Gallus gallus SEPHS2L (Selenide, water dikinase)

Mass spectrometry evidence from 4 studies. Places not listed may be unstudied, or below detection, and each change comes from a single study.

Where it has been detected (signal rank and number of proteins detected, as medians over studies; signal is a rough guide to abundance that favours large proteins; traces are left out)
- midbrain	rank 710 of 5800 (1 study)
- chondrogenic micromass culture	rank 790 of 5900 (1 study)
- bursa of Fabricius (Gallus gallus with Reticuloendotheliosis virus)	rank 1700 of 5600 (1 study)

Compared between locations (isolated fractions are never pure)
- Gallus gallus embryo cells; migrasomes (collagen) vs cell body: 1.5× lower (n=3)
- Gallus gallus embryo cells; migrasomes (trypsin) vs cell body: 1.5× lower (n=2)